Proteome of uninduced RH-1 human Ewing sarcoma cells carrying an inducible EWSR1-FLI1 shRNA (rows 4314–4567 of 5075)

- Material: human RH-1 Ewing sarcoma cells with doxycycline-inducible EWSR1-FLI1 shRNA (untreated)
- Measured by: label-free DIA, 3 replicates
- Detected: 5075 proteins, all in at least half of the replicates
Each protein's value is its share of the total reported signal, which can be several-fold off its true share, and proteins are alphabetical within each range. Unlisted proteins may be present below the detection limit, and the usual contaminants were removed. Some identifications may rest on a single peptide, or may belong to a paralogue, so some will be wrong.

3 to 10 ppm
Gene	Accession	Protein
AAGAB	Q6PD74	Alpha- and gamma-adaptin-binding protein p34
ABHD11	Q8NFV4	sn-1-specific diacylglycerol lipase ABHD11
ACBD6	Q9BR61	Acyl-CoA-binding domain-containing protein 6
ADA	P00813	Adenosine deaminase
AHCYL2	Q96HN2	Adenosylhomocysteinase 3
ALG1	Q9BT22	Chitobiosyldiphosphodolichol beta-mannosyltransferase
ALG11	Q2TAA5	GDP-Man:Man(3)GlcNAc(2)-PP-Dol alpha-1,2-mannosyltransferase
ALOX5	P09917	Polyunsaturated fatty acid 5-lipoxygenase
ARB2A	Q8WUF8	Cotranscriptional regulator ARB2A
ARF3	P61204	ADP-ribosylation factor 3
ARHGAP31	Q2M1Z3	Rho GTPase-activating protein 31
ARHGEF10	O15013	Rho guanine nucleotide exchange factor 10
ARHGEF18	Q6ZSZ5	Rho guanine nucleotide exchange factor 18
ARK2N	Q96B23	Protein ARK2N
ASCC1	Q8N9N2	Activating signal cointegrator 1 complex subunit 1
ASXL2	Q76L83	Putative Polycomb group protein ASXL2
ATE1	O95260	Arginyl-tRNA--protein transferase 1
ATF2	P15336	Cyclic AMP-dependent transcription factor ATF-2
ATP2B3	Q16720	Plasma membrane calcium-transporting ATPase 3
ATP5PF	P18859	ATP synthase peripheral stalk subunit F6, mitochondrial
BAZ1A	Q9NRL2	Bromodomain adjacent to zinc finger domain protein 1A
BCR	P11274	Breakpoint cluster region protein
BMP1	P13497	Bone morphogenetic protein 1
BRD8	Q9H0E9	Bromodomain-containing protein 8
BUD13	Q9BRD0	BUD13 homolog
C18orf21	Q32NC0	UPF0711 protein C18orf21
CCNA2	P20248	Cyclin-A2
CCNH	P51946	Cyclin-H
CD47	Q08722	Leukocyte surface antigen CD47
CEP55	Q53EZ4	Centrosomal protein of 55 kDa
CHCHD6	Q9BRQ6	MICOS complex subunit MIC25
CHEK1	O14757	Serine/threonine-protein kinase Chk1
CIAO2A	Q9H5X1	Cytosolic iron-sulfur assembly component 2A
CLMN	Q96JQ2	Calmin
CLMP	Q9H6B4	CXADR-like membrane protein
CNGB1	Q14028	Cyclic nucleotide-gated channel beta-1
CNPY4	Q8N129	Protein canopy homolog 4
CNTNAP2	Q9UHC6	Contactin-associated protein-like 2
CNTRL	Q7Z7A1	Centriolin
COG3	Q96JB2	Conserved oligomeric Golgi complex subunit 3
COMMD8	Q9NX08	COMM domain-containing protein 8
CPNE2	Q96FN4	Copine-2
CSPG4	Q6UVK1	Chondroitin sulfate proteoglycan 4
CTDP1	Q9Y5B0	RNA polymerase II subunit A C-terminal domain phosphatase
CYB5R1	Q9UHQ9	NADH-cytochrome b5 reductase 1
DAB2IP	Q5VWQ8	Disabled homolog 2-interacting protein
DCAF8	Q5TAQ9	DDB1- and CUL4-associated factor 8
DDX55	Q8NHQ9	ATP-dependent RNA helicase DDX55
DENND5A	Q6IQ26	DENN domain-containing protein 5A
DGKB	Q9Y6T7	Diacylglycerol kinase beta
DHRS7B	Q6IAN0	Dehydrogenase/reductase SDR family member 7B
DNASE1L1	P49184	Deoxyribonuclease-1-like 1
DNPH1	O43598	5-hydroxymethyl-dUMP N-hydrolase
DPF1	Q92782	Zinc finger protein neuro-d4
DPY30	Q9C005	Protein dpy-30 homolog
ECT2	Q9H8V3	Protein ECT2
EI24	O14681	Etoposide-induced protein 2.4 homolog
EIF1AX	P47813	Eukaryotic translation initiation factor 1A, X-chromosomal
EIF4ENIF1	Q9NRA8	Eukaryotic translation initiation factor 4E transporter
ENY2	Q9NPA8	Transcription and mRNA export factor ENY2
EP300	Q09472	Histone acetyltransferase p300
ERMP1	Q7Z2K6	Endoplasmic reticulum metallopeptidase 1
ETFDH	Q16134	Electron transfer flavoprotein-ubiquinone oxidoreductase, mitochondrial
EZH1	Q92800	Histone-lysine N-methyltransferase EZH1
FAH	P16930	Fumarylacetoacetase
FAHD2A	Q96GK7	Oxaloacetate tautomerase FAHD2A, mitochondrial
FAM210A	Q96ND0	Protein FAM210A
FAS	P25445	Tumor necrosis factor receptor superfamily member 6
FHL5	Q5TD97	Four and a half LIM domains protein 5
FHOD1	Q9Y613	FH1/FH2 domain-containing protein 1
FIBP	O43427	Acidic fibroblast growth factor intracellular-binding protein
FLRT2	O43155	Leucine-rich repeat transmembrane protein FLRT2
FLYWCH2	Q96CP2	FLYWCH family member 2
FNBP1L	Q5T0N5	Formin-binding protein 1-like
G6PC3	Q9BUM1	Glucose-6-phosphatase 3
GALNS	P34059	N-acetylgalactosamine-6-sulfatase
GLE1	Q53GS7	mRNA export factor GLE1
GLRX	P35754	Glutaredoxin-1
GNAS	Q5JWF2	Guanine nucleotide-binding protein G(s) subunit alpha isoforms XLas
GNG12	Q9UBI6	Guanine nucleotide-binding protein G(I)/G(S)/G(O) subunit gamma-12
GOLGA5	Q8TBA6	Golgin subfamily A member 5
GOLGA7	Q7Z5G4	Golgin subfamily A member 7
GPAT4	Q86UL3	Glycerol-3-phosphate acyltransferase 4
GPR180	Q86V85	Integral membrane protein GPR180
GSTA2	P09210	Glutathione S-transferase A2
GTF2IRD1	Q9UHL9	General transcription factor II-I repeat domain-containing protein 1
GTPBP3	Q969Y2	5-taurinomethyluridine-[tRNA] synthase subunit GTPB3, mitochondrial
GYG2	O15488	Glycogenin-2
HAUS3	Q68CZ6	HAUS augmin-like complex subunit 3
HAX1	O00165	HCLS1-associated protein X-1
HIRIP3	Q9BW71	HIRA-interacting protein 3
HMMR	O75330	Hyaluronan mediated motility receptor
HPCAL1	P37235	Hippocalcin-like protein 1
ICMT	O60725	Protein-S-isoprenylcysteine O-methyltransferase
IL1RL1	Q01638	Interleukin-1 receptor-like 1
INA	Q16352	Alpha-internexin
INTS5	Q6P9B9	Integrator complex subunit 5
IQCA1L	A6NCM1	IQ and AAA domain-containing protein 1-like
IREB2	P48200	Iron-responsive element-binding protein 2
ISCA1	Q9BUE6	Iron-sulfur cluster assembly 1 homolog, mitochondrial
ITPR1	Q14643	Inositol 1,4,5-trisphosphate-gated calcium channel ITPR1
ITPRID2	P28290	Protein ITPRID2
JTB	O76095	Protein JTB
KIFAP3	Q92845	Kinesin-associated protein 3
KIN	O60870	DNA/RNA-binding protein KIN17
KLC4	Q9NSK0	Kinesin light chain 4
KRAS	P01116	GTPase KRas
L3MBTL2	Q969R5	Lethal(3)malignant brain tumor-like protein 2
LEG1	Q6P5S2	Protein LEG1 homolog
LIMS1	P48059	LIM and senescent cell antigen-like-containing domain protein 1
LLGL2	Q6P1M3	LLGL scribble cell polarity complex component 2
LMF2	Q9BU23	Lipase maturation factor 2
LSM1	O15116	U6 snRNA-associated Sm-like protein LSm1
LSM3	P62310	U6 snRNA-associated Sm-like protein LSm3
LSM8	O95777	U6 snRNA-associated Sm-like protein LSm8
LYPD1	Q8N2G4	Ly6/PLAUR domain-containing protein 1
MAP1LC3A	Q9H492	Microtubule-associated protein 1 light chain 3 alpha
MCFD2	Q8NI22	Multiple coagulation factor deficiency protein 2
MCRS1	Q96EZ8	Microspherule protein 1
MED15	Q96RN5	Mediator of RNA polymerase II transcription subunit 15
MED30	Q96HR3	Mediator of RNA polymerase II transcription subunit 30
MFAP4	P55083	Microfibril-associated glycoprotein 4
MFSD10	Q14728	Major facilitator superfamily domain-containing protein 10
MGMT	P16455	Methylated-DNA--protein-cysteine methyltransferase
MIB2	Q96AX9	E3 ubiquitin-protein ligase MIB2
MMTAG2	Q9BU76	Multiple myeloma tumor-associated protein 2
MOB3A	Q96BX8	MOB kinase activator 3A
MRPS33	Q9Y291	Small ribosomal subunit protein mS33
MT-CO3	P00414	Cytochrome c oxidase subunit 3
MT-ND6	P03923	NADH-ubiquinone oxidoreductase chain 6
MYADM	Q96S97	Myeloid-associated differentiation marker
MYCBP	Q99417	c-Myc-binding protein
MYCBP2	O75592	E3 ubiquitin-protein ligase MYCBP2
MYL12A	P19105	Myosin regulatory light chain 12A
MYO5B	Q9ULV0	Unconventional myosin-Vb
NCOA6	Q14686	Nuclear receptor coactivator 6
NDUFA2	O43678	NADH dehydrogenase [ubiquinone] 1 alpha subcomplex subunit 2
NKAP	Q8N5F7	NF-kappa-B-activating protein
NOL12	Q9UGY1	Nucleolar protein 12
NOTCH2	Q04721	Neurogenic locus notch homolog protein 2
OARD1	Q9Y530	ADP-ribose glycohydrolase OARD1
OCRL	Q01968	Inositol polyphosphate 5-phosphatase OCRL
OLFM1	Q99784	Noelin
OLFML3	Q9NRN5	Olfactomedin-like protein 3
P4HTM	Q9NXG6	Transmembrane prolyl 4-hydroxylase
PALM	O75781	Paralemmin-1
PALS1	Q8N3R9	Protein PALS1
PAM16	Q9Y3D7	Mitochondrial import inner membrane translocase subunit TIM16
PANK2	Q9BZ23	Pantothenate kinase 2, mitochondrial
PARD6B	Q9BYG5	Partitioning defective 6 homolog beta
PARG	Q86W56	Poly(ADP-ribose) glycohydrolase
PBX1	P40424	Pre-B-cell leukemia transcription factor 1
PCDHA13	Q9Y5I0	Protocadherin alpha-13
PCYT2	Q99447	Ethanolamine-phosphate cytidylyltransferase
PFDN6	O15212	Prefoldin subunit 6
PHF12	Q96QT6	PHD finger protein 12
PHF23	Q9BUL5	PHD finger protein 23
PHYKPL	Q8IUZ5	5-phosphohydroxy-L-lysine phospho-lyase
PIP4P1	Q86T03	Type 1 phosphatidylinositol 4,5-bisphosphate 4-phosphatase
PLGRKT	Q9HBL7	Plasminogen receptor (KT)
PNPLA6	Q8IY17	Patatin-like phospholipase domain-containing protein 6
POLG2	Q9UHN1	DNA polymerase subunit gamma-2
POLR2L	P62875	DNA-directed RNA polymerases I, II, and III subunit RPABC5
POP4	O95707	Ribonuclease P protein subunit p29
PPP6R2	O75170	Serine/threonine-protein phosphatase 6 regulatory subunit 2
PRAMEF12	O95522	PRAME family member 12
PRCC	Q92733	Proline-rich protein PRCC
PRKACB	P22694	cAMP-dependent protein kinase catalytic subunit beta
PROCR	Q9UNN8	Endothelial protein C receptor
PSD4	Q8NDX1	PH and SEC7 domain-containing protein 4
PTPRA	P18433	Receptor-type tyrosine-protein phosphatase alpha
PXN	P49023	Paxillin
QSOX1	O00391	Sulfhydryl oxidase 1
RAB12	Q6IQ22	Ras-related protein Rab-12
RAB3IL1	Q8TBN0	Guanine nucleotide exchange factor for Rab-3A
RAI1	Q7Z5J4	Retinoic acid-induced protein 1
RBBP8	Q99708	DNA endonuclease RBBP8
RBFOX2	O43251	RNA binding protein fox-1 homolog 2
RBMXL1	Q96E39	RNA binding motif protein, X-linked-like-1
RETREG3	Q86VR2	Reticulophagy regulator 3
RHPN2	Q8IUC4	Rhophilin-2
RMND1	Q9NWS8	Required for meiotic nuclear division protein 1 homolog
RNASEH2C	Q8TDP1	Ribonuclease H2 subunit C
RNF138	Q8WVD3	E3 ubiquitin-protein ligase RNF138
RNF169	Q8NCN4	E3 ubiquitin-protein ligase RNF169
RNF181	Q9P0P0	E3 ubiquitin-protein ligase RNF181
RPF1	Q9H9Y2	Ribosome production factor 1
RRP8	O43159	Ribosomal RNA-processing protein 8
RXRB	P28702	Retinoic acid receptor RXR-beta
SCAMP4	Q969E2	Secretory carrier-associated membrane protein 4
SCD5	Q86SK9	Stearoyl-CoA desaturase 5
SDE2	Q6IQ49	Splicing regulator SDE2
SERPINB8	P50452	Serpin B8
SERPINE1	P05121	Plasminogen activator inhibitor 1
SHCBP1	Q8NEM2	SHC SH2 domain-binding protein 1
SIRT2	Q8IXJ6	NAD-dependent protein deacetylase sirtuin-2
SLAIN2	Q9P270	SLAIN motif-containing protein 2
SLC16A3	O15427	Monocarboxylate transporter 4
SLC26A2	P50443	Sulfate transporter
SLC2A1	P11166	Solute carrier family 2, facilitated glucose transporter member 1
SLC35E1	Q96K37	Solute carrier family 35 member E1
SLC35F6	Q8N357	Solute carrier family 35 member F6
SLC39A14	Q15043	Metal cation symporter ZIP14
SLC43A2	Q8N370	Large neutral amino acids transporter small subunit 4
SLC44A2	Q8IWA5	Choline transporter-like protein 2
SLU7	O95391	Pre-mRNA-splicing factor SLU7
SMAD2	Q15796	Mothers against decapentaplegic homolog 2
SMG6	Q86US8	Telomerase-binding protein EST1A
SNAPIN	O95295	SNARE-associated protein Snapin
SNIP1	Q8TAD8	Smad nuclear-interacting protein 1
SP3	Q02447	Transcription factor Sp3
SSBP3	Q9BWW4	Single-stranded DNA-binding protein 3
STAG2	Q8N3U4	Cohesin subunit SA-2
STARD7	Q9NQZ5	StAR-related lipid transfer protein 7, mitochondrial
STX10	O60499	Syntaxin-10
SUDS3	Q9H7L9	Sin3 histone deacetylase corepressor complex component SDS3
SULT1E1	P49888	Sulfotransferase 1E1
SURF1	Q15526	Surfeit locus protein 1
TAOK2	Q9UL54	Serine/threonine-protein kinase TAO2
TAP1	Q03518	Antigen peptide transporter 1
TERF2IP	Q9NYB0	Telomeric repeat-binding factor 2-interacting protein 1
TEX9	Q8N6V9	Testis-expressed protein 9
TGFB1	P01137	Transforming growth factor beta-1 proprotein
TGS1	Q96RS0	Trimethylguanosine synthase
TMEM168	Q9H0V1	Transmembrane protein 168
TMEM256	Q8N2U0	Transmembrane protein 256
TMEM263	Q8WUH6	Transmembrane protein 263
TMEM9	Q9P0T7	Proton-transporting V-type ATPase complex assembly regulator TMEM9
TOX4	O94842	TOX high mobility group box family member 4
TP53I11	O14683	Tumor protein p53-inducible protein 11
TPM2	P07951	Tropomyosin beta chain
TPST1	O60507	Protein-tyrosine sulfotransferase 1
TRIM71	Q2Q1W2	E3 ubiquitin-protein ligase TRIM71
TRMT61A	Q96FX7	tRNA (adenine(58)-N(1))-methyltransferase catalytic subunit TRMT61A
TXNRD2	Q9NNW7	Thioredoxin reductase 2, mitochondrial
UBE2J1	Q9Y385	Ubiquitin-conjugating enzyme E2 J1
USP28	Q96RU2	Ubiquitin carboxyl-terminal hydrolase 28
VTI1A	Q96AJ9	Vesicle transport through interaction with t-SNAREs homolog 1A
WDR35	Q9P2L0	WD repeat-containing protein 35
WDR41	Q9HAD4	WD repeat-containing protein 41
WDR54	Q9H977	WD repeat-containing protein 54
WLS	Q5T9L3	Protein wntless homolog
WWP2	O00308	NEDD4-like E3 ubiquitin-protein ligase WWP2
YIPF5	Q969M3	Protein YIPF5
YIPF6	Q96EC8	Protein YIPF6
ZCCHC17	Q9NP64	Zinc finger CCHC domain-containing protein 17
ZCRB1	Q8TBF4	Zinc finger CCHC-type and RNA-binding motif-containing protein 1
ZDHHC20	Q5W0Z9	Palmitoyltransferase ZDHHC20
ZFPL1	O95159	Zinc finger protein-like 1
ZMAT2	Q96NC0	Zinc finger matrin-type protein 2
ZNF281	Q9Y2X9	Zinc finger protein 281
ZNF346	Q9UL40	Zinc finger protein 346
ZNF384	Q8TF68	Zinc finger protein 384
ZNF687	Q8N1G0	Zinc finger protein 687